**5568016 RRM domain-containing protein in Aedes aegypti**

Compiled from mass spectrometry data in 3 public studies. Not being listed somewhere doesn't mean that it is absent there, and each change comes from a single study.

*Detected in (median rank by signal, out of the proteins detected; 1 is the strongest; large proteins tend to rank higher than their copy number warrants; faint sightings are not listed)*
- Aag-2 cells	rank 480 of 1400 (1 study)
- Aag-2 cells (Aedes aegypti with Chikungunya virus)	rank 470 of 1300 (1 study)
- midgut	rank 990 of 2900 (1 study)
- testis (Aedes aegypti with Wolbachia pipientis)	rank 1200 of 2400 (1 study)

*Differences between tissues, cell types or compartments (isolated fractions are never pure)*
- early embryo vs testis — Aedes aegypti — quantified only in testis (n=3)